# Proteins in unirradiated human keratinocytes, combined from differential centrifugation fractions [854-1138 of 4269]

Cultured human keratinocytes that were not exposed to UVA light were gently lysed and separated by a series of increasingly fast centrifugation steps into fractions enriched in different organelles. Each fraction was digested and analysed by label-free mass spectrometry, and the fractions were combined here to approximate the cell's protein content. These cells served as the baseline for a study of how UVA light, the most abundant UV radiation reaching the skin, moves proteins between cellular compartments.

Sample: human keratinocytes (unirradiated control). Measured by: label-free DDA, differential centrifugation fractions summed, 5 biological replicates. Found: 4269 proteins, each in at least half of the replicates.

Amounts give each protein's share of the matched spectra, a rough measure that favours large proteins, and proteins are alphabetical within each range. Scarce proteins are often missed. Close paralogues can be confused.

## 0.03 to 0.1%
Gene	Description
IL18	Interleukin-18
NSF	Vesicle-fusing ATPase
PKP2	Plakophilin-2

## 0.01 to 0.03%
Symbol	Description
ACADM	Medium-chain specific acyl-CoA dehydrogenase, mitochondrial
ACIN1	Apoptotic chromatin condensation inducer in the nucleus
AFAP1L2	Actin filament-associated protein 1-like 2
AIP	AH receptor-interacting protein
AK1	Adenylate kinase isoenzyme 1
AKR1B15/AKR1B1	Aldo-keto reductase family 1 member B15
ALDH3A1	Aldehyde dehydrogenase, dimeric NADP-preferring
ALDH7A1	Alpha-aminoadipic semialdehyde dehydrogenase
ALDH9A1	4-trimethylaminobutyraldehyde dehydrogenase
ALYREF	THO complex subunit 4
ANO1	Anoctamin-1
ANP32CP/ANP32D/ANP32A	Putative uncharacterized protein ANP32CP
API5	Apoptosis inhibitor 5
ARF6	ADP-ribosylation factor 6
ARHGDIB	Rho GDP-dissociation inhibitor 2
ARHGEF7/ARHGEF6	Rho guanine nucleotide exchange factor 7
ASPH	Aspartyl/asparaginyl beta-hydroxylase
ATP5PF	ATP synthase peripheral stalk subunit F6, mitochondrial
ATP6V1B1	V-type proton ATPase subunit B, kidney isoform
ATXN10	Ataxin-10
B2M	Beta-2-microglobulin
BAG3	BAG family molecular chaperone regulator 3
BARGIN/SH3BP1	Bargin
C6orf132	Uncharacterized protein C6orf132
CAPNS1	Calpain small subunit 1
CAPZA2	F-actin-capping protein subunit alpha-2
CARS1	Cysteine--tRNA ligase, cytoplasmic
CAVIN3	Caveolae-associated protein 3
CBR1	Carbonyl reductase [NADPH] 1
CCDC6	Coiled-coil domain-containing protein 6
CD2AP	CD2-associated protein
CD44	CD44 antigen
CD59	CD59 glycoprotein
CDC37	Hsp90 co-chaperone Cdc37
CDC5L	Cell division cycle 5-like protein
CDH1	Cadherin-1
CELF2/CELF1	CUGBP Elav-like family member 2
CHORDC1	Cysteine and histidine-rich domain-containing protein 1
CHP1	Calcineurin B homologous protein 1
CLIC2/CLIC6/CLIC5/…	Chloride intracellular channel protein 2
CMPK1	UMP-CMP kinase
CNN3	Calponin-3
COL17A1	Collagen alpha-1(XVII) chain
COPS4	COP9 signalosome complex subunit 4
CPSF6	Cleavage and polyadenylation specificity factor subunit 6
CRABP2/CRABP1	Cellular retinoic acid-binding protein 2
CSNK1A1/CSNK1A1L	Casein kinase I isoform alpha
CSNK2A1/CSNK2A3	Casein kinase II subunit alpha
CTSH	Pro-cathepsin H
CYB5A	Cytochrome b5
CYB5B	Cytochrome b5 type B
CYB5R3	NADH-cytochrome b5 reductase 3
CYC1	Cytochrome c1, heme protein, mitochondrial
CYRIA/CYRIB	CYFIP-related Rac1 interactor A
DARS2	Aspartate--tRNA ligase, mitochondrial
DAZAP1	DAZ-associated protein 1
DDRGK1	DDRGK domain-containing protein 1
DKC1	H/ACA ribonucleoprotein complex subunit DKC1
DNAAF5	Dynein axonemal assembly factor 5
DNAJA2	DnaJ homolog subfamily A member 2
DNAJC13	DnaJ homolog subfamily C member 13
DNAJC8	DnaJ homolog subfamily C member 8
DPP3	Dipeptidyl peptidase 3
DPYSL2	Dihydropyrimidinase-related protein 2
DUOX2/DUOX1	Dual oxidase 2
DUT	Deoxyuridine 5'-triphosphate nucleotidohydrolase, mitochondrial
DYNC1LI2	Cytoplasmic dynein 1 light intermediate chain 2
DYNLL1	Dynein light chain 1, cytoplasmic
EIF1AY/EIF1AX	Eukaryotic translation initiation factor 1A, Y-chromosomal
EIF3F	Eukaryotic translation initiation factor 3 subunit F
EIF3G	Eukaryotic translation initiation factor 3 subunit G
EIF3J	Eukaryotic translation initiation factor 3 subunit J
ELAVL4/ELAVL2/ELAVL1	ELAV-like protein 4
ENAH	Protein enabled homolog
ERLIN2	Erlin-2
ERO1A	ERO1-like protein alpha
ESD	S-formylglutathione hydrolase
ETF1	Eukaryotic peptide chain release factor subunit 1
EWSR1	RNA-binding protein EWS
EXOC1	Exocyst complex component 1
FAF2	FAS-associated factor 2
FAM3C	Protein FAM3C
FAM98B	Protein FAM98B
FBL	rRNA 2'-O-methyltransferase fibrillarin
FDXR	NADPH:adrenodoxin oxidoreductase, mitochondrial
FKBP1A	Peptidyl-prolyl cis-trans isomerase FKBP1A
FXR1	RNA-binding protein FXR1
GAPVD1	GTPase-activating protein and VPS9 domain-containing protein 1
GGCT	Gamma-glutamylcyclotransferase
GLO1	Lactoylglutathione lyase
GNA11	Guanine nucleotide-binding protein subunit alpha-11
GOLGA2	Golgin subfamily A member 2
GORASP2	Golgi reassembly-stacking protein 2
GRN	Progranulin
GSTO1	Glutathione S-transferase omega-1
GTF2F1	General transcription factor IIF subunit 1
H1-0	Histone H1.0
H1-2	Histone H1.2
H1-4/H1-6	Histone H1.4
H2AC4/H2AC25/H2AC6	Histone H2A type 1-B/E
HCFC1	Host cell factor 1
HINT1	Adenosine 5'-monophosphoramidase HINT1
HMGA1	High mobility group protein HMG-I/HMG-Y
HNRNPH2	Heterogeneous nuclear ribonucleoprotein H2
HNRNPH3	Heterogeneous nuclear ribonucleoprotein H3
HRAS	GTPase HRas
HSD17B12	Very-long-chain 3-oxoacyl-CoA reductase
IDH3B	Isocitrate dehydrogenase [NAD] subunit beta, mitochondrial
ILK	Scaffold protein ILK
IPO4	Importin-4
IRF6	Interferon regulatory factor 6
JPT2	Jupiter microtubule associated homolog 2
KHDRBS1	KH domain-containing, RNA-binding, signal transduction-associated protein 1
KIAA1217	Sickle tail protein homolog
LAMB3	Laminin subunit beta-3
LAMP1	Lysosome-associated membrane glycoprotein 1
LAMTOR1	Ragulator complex protein LAMTOR1
LARP1	La-related protein 1
LARS1	Leucine--tRNA ligase, cytoplasmic
LGALS7	Galectin-7
LIN7C	Protein lin-7 homolog C
LLGL1	Lethal(2) giant larvae protein homolog 1
LLGL2	LLGL scribble cell polarity complex component 2
LPP	Lipoma-preferred partner
M6PR	Cation-dependent mannose-6-phosphate receptor
MACROH2A1	Core histone macro-H2A.1
MAP2K1	Dual specificity mitogen-activated protein kinase kinase 1
MAPK1/MAPK4/MAPK6	Mitogen-activated protein kinase 1
MCM5	DNA replication licensing factor MCM5
MCM6	DNA replication licensing factor MCM6
MCTS1	Malignant T-cell-amplified sequence 1
METAP1	Methionine aminopeptidase 1
MRPS22	Small ribosomal subunit protein mS22
MRTO4	mRNA turnover protein 4 homolog
MT-ATP8	ATP synthase F(0) complex subunit 8
MYBBP1A	Myb-binding protein 1A
MYDGF	Myeloid-derived growth factor
MYO1D	Unconventional myosin-Id
MYO1F/MYO1E	Unconventional myosin-If
NACA	Nascent polypeptide-associated complex subunit alpha, muscle-specific form
NASP	Nuclear autoantigenic sperm protein
NCBP1	Nuclear cap-binding protein subunit 1
NCLN	BOS complex subunit NCLN
NDRG3	Protein NDRG3
NDUFA10	NADH dehydrogenase [ubiquinone] 1 alpha subcomplex subunit 10, mitochondrial
NDUFA13	NADH dehydrogenase [ubiquinone] 1 alpha subcomplex subunit 13
NDUFA5	NADH dehydrogenase [ubiquinone] 1 alpha subcomplex subunit 5
NDUFB10	NADH dehydrogenase [ubiquinone] 1 beta subcomplex subunit 10
NDUFB9	NADH dehydrogenase [ubiquinone] 1 beta subcomplex subunit 9
NDUFS6	NADH dehydrogenase [ubiquinone] iron-sulfur protein 6, mitochondrial
NECTIN1	Nectin-1
NOP58	Nucleolar protein 58
NSDHL	Sterol-4-alpha-carboxylate 3-dehydrogenase, decarboxylating
NSUN2	RNA cytosine C(5)-methyltransferase NSUN2
NUDT21	Cleavage and polyadenylation specificity factor subunit 5
NUP214	Nuclear pore complex protein Nup214
OAT	Ornithine aminotransferase, mitochondrial
OLA1	Obg-like ATPase 1
PABPC4	Polyadenylate-binding protein 4
PABPN1L/PABPN1	Embryonic polyadenylate-binding protein 2
PAWR	PRKC apoptosis WT1 regulator protein
PCK1/PCK2	Phosphoenolpyruvate carboxykinase, cytosolic [GTP]
PCMT1	Protein-L-isoaspartate(D-aspartate) O-methyltransferase
PCYT1A/PCYT1B	Choline-phosphate cytidylyltransferase A
PDCD10	Programmed cell death protein 10
PDHA1	Pyruvate dehydrogenase E1 component subunit alpha, somatic form, mitochondrial
PFAS	Phosphoribosylformylglycinamidine synthase
PIR	Pirin
PKN2	Serine/threonine-protein kinase N2
PLOD3	Multifunctional procollagen lysine hydroxylase and glycosyltransferase LH3
PLXNA2	Plexin-A2
PML	Protein PML
PMPCA	Mitochondrial-processing peptidase subunit alpha
PMPCB	Mitochondrial-processing peptidase subunit beta
POLDIP3	Polymerase delta-interacting protein 3
PPIF	Peptidyl-prolyl cis-trans isomerase F, mitochondrial
PPM1G	Protein phosphatase 1G
PPP2CA	Serine/threonine-protein phosphatase 2A catalytic subunit alpha isoform
PPP2R2A/PPP2R2C	Serine/threonine-protein phosphatase 2A 55 kDa regulatory subunit B alpha isoform
PRKAR2A/PRKAR2B	cAMP-dependent protein kinase type II-alpha regulatory subunit
PSMA4	Proteasome subunit alpha type-4
PSMB4	Proteasome subunit beta type-4
PSMB5	Proteasome subunit beta type-5
PSMD12	26S proteasome non-ATPase regulatory subunit 12
PSMD4	26S proteasome non-ATPase regulatory subunit 4
PSMD5	26S proteasome non-ATPase regulatory subunit 5
PTGES3	Prostaglandin E synthase 3
PTGFRN	Prostaglandin F2 receptor negative regulator
PTMA	Prothymosin alpha
PTPN1	Tyrosine-protein phosphatase non-receptor type 1
PXN	Paxillin
RAB21	Ras-related protein Rab-21
RAD23B	UV excision repair protein RAD23 homolog B
RAD50	DNA repair protein RAD50
RAE1	mRNA export factor RAE1
RBBP4	Histone-binding protein RBBP4
RBM25	RNA-binding protein 25
RBM3	RNA-binding protein 3
RBM39/RBM23	RNA-binding protein 39
RCC1	Regulator of chromosome condensation
RNF213	E3 ubiquitin-protein ligase RNF213
RPL31	Large ribosomal subunit protein eL31
RPL35	Large ribosomal subunit protein uL29
RPL37AP8/RPL37A	Putative ribosomal protein eL43-like
RPS24	Small ribosomal subunit protein eS24
RPS25	Small ribosomal subunit protein eS25
S100A2	Protein S100-A2
S100A6	Protein S100-A6
SARS1	Serine--tRNA ligase, cytoplasmic
SART1	U4/U6.U5 tri-snRNP-associated protein 1
SDHB	Succinate dehydrogenase [ubiquinone] iron-sulfur subunit, mitochondrial
SEC13	Protein SEC13 homolog
SEC22B	Vesicle-trafficking protein SEC22b
SEC31A	Protein transport protein Sec31A
SEPTIN10	Septin-10
SF3A3	Splicing factor 3A subunit 3
SFXN1	Sideroflexin-1
SH3GL1/SH3GL2	Endophilin-A2
SHMT1	Serine hydroxymethyltransferase, cytosolic
SLC25A1	Tricarboxylate transport protein, mitochondrial
SLC25A18/SLC25A22	Mitochondrial glutamate carrier 2
SLFN5	Schlafen family member 5
SLIRP	SRA stem-loop-interacting RNA-binding protein, mitochondrial
SNAP23	Synaptosomal-associated protein 23
SNAP91/PICALM	Clathrin coat assembly protein AP180
SNRNP40	U5 small nuclear ribonucleoprotein 40 kDa protein
SNW1	SNW domain-containing protein 1
SNX12	Sorting nexin-12
SNX3	Sorting nexin-3
SORD	Sorbitol dehydrogenase
SRC/SRMS	Proto-oncogene tyrosine-protein kinase Src
SRP14	Signal recognition particle 14 kDa protein
SRP68	Signal recognition particle subunit SRP68
SRPRA	Signal recognition particle receptor subunit alpha
SRPRB	Signal recognition particle receptor subunit beta
SRRM2	Serine/arginine repetitive matrix protein 2
SSBP1	Single-stranded DNA-binding protein, mitochondrial
SSR4	Translocon-associated protein subunit delta
ST13/ST13P4/ST13P5	Hsc70-interacting protein
STIM1/STIM2	Stromal interaction molecule 1
STT3A	Dolichyl-diphosphooligosaccharide--protein glycosyltransferase subunit STT3A
STX7	Syntaxin-7
STXBP2	Syntaxin-binding protein 2
SUCLA2	Succinate--CoA ligase [ADP-forming] subunit beta, mitochondrial
SUGT1	Protein SGT1 homolog
SUMF2	Inactive C-alpha-formylglycine-generating enzyme 2
TAF15	TATA-binding protein-associated factor 2N
TAP1	Antigen peptide transporter 1
TAPBP	Tapasin
TARDBP	TAR DNA-binding protein 43
TCEA1/TCEA2	Transcription elongation factor A protein 1
TM9SF2	Transmembrane 9 superfamily member 2
TM9SF4	Transmembrane 9 superfamily member 4
TMSB10	Thymosin beta-10
TMX1	Thioredoxin-related transmembrane protein 1
TOM1L2	TOM1-like protein 2
TOMM40	Mitochondrial import receptor subunit TOM40 homolog
TPD52	Tumor protein D52
TRA2B	Transformer-2 protein homolog beta
TRIM16/TRIM16L	Tripartite motif-containing protein 16
TRIP10	Cdc42-interacting protein 4
TUBA4A	Tubulin alpha-4A chain
TUBB8	Tubulin beta-8 chain
TUBG1/TUBG2	Tubulin gamma-1 chain
TXLNA	Alpha-taxilin
TXNDC17	Thioredoxin domain-containing protein 17
TXNL1	Thioredoxin-like protein 1
U2AF1	Splicing factor U2AF 35 kDa subunit
U2AF2	Splicing factor U2AF 65 kDa subunit
UBE2N/UBE2NL	Ubiquitin-conjugating enzyme E2 N
UCHL5	Ubiquitin carboxyl-terminal hydrolase isozyme L5
UGP2	UTP--glucose-1-phosphate uridylyltransferase
UQCRB	Cytochrome b-c1 complex subunit 7
UQCRFS1P1/UQCRFS1	Putative cytochrome b-c1 complex subunit Rieske-like protein 1
USP10	Ubiquitin carboxyl-terminal hydrolase 10
UTRN	Utrophin
VPS26A	Vacuolar protein sorting-associated protein 26A
VPS4B	Vacuolar protein sorting-associated protein 4B
VTA1	Vacuolar protein sorting-associated protein VTA1 homolog
WDR5	WD repeat-containing protein 5
WDR77	Methylosome protein WDR77
ZDHHC5/ZDHHC8	Palmitoyltransferase ZDHHC5